Fatty acid-binding protein, brain (Fabp7), Rattus norvegicus

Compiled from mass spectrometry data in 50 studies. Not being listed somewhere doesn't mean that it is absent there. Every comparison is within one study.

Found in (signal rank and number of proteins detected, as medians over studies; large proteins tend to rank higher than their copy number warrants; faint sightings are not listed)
spinal cord [#160 of 5500 (4 studies, 86 to 410)]
cortical neurons [#140 of 3300 (2 studies, 97 to 180)]
trigeminal ganglion [#420 of 4800 (1 study)]
cerebral cortex [#390 of 3900 (1 study)]
primary hepatocytes [#290 of 2200 (1 study)]
liver [#400 of 3300 (12 studies, middle half 300 to 500)]
cerebellar white matter [#510 of 4900 (1 study)]
ependymal cells [#270 of 1100 (1 study)]
brain [#470 of 3200 (9 studies, middle half 350 to 610)]
medial amygdala [#570 of 4500 (1 study)]
hippocampus [#640 of 4200 (10 studies, middle half 490 to 1000)]
cerebellum molecular layer [#720 of 5100 (1 study)]
spinal dorsal horn [#430 of 1700 (1 study)]
neocortex [#940 of 3300 (1 study)]
oligodendrocyte precursor cells [#1000 of 3400 (1 study)]
visual cortex [#820 of 1900 (1 study)]
nucleus accumbens [#1800 of 5900 (2 studies, 1300 to 2300)]
lateral septum [#1500 of 3800 (1 study)]
frontal cortex [#2300 of 5800 (2 studies, 730 to 3900)]
medial prefrontal cortex [#3100 of 4500 (1 study)]

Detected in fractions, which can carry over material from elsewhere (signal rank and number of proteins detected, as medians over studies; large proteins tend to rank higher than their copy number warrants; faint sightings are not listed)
liver, microsomes [#340 of 5400 (1 study)]
primary hepatocytes, culture medium [#130 of 720 (1 study)]
hippocampus, synaptoneurosomes [#430 of 3800 (1 study)]

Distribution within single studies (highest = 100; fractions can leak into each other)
liver 100, brain 35

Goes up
right cerebral cortex of adult rats; MCAO with 7 days reperfusion vs sham: 2.5-fold (n=4)
right cerebral cortex of adult rats; MCAO with 14 days reperfusion vs sham: 2.5-fold (n=4)
hippocampus of young (1.5-month-old) male rats; NHE6 knockout vs wild type: 1.5-fold (n=7)
hippocampus of 8.5-month-old male rats; NHE6 knockout vs wild type: 2.2-fold (n=7)
liver of adult female Wistar rats; pregnancy (day 18 of gestation) vs non-pregnant: 2-fold (n=7)

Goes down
liver of rats; ZSF1 obese HFpEF vs WKY control: 2.2-fold (n=5)

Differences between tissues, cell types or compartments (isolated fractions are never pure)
Rattus norvegicus brain; synaptic vesicle fraction vs synaptosome fraction: 15-fold lower (n=3)
Rattus norvegicus; liver vs brain: 2.6-fold higher (n=8, technical repeats)
Rattus norvegicus; testis vs liver, both fresh frozen: quantified only in liver frozen (n=4)
Rattus norvegicus; testis vs liver: quantified only in liver (n=3)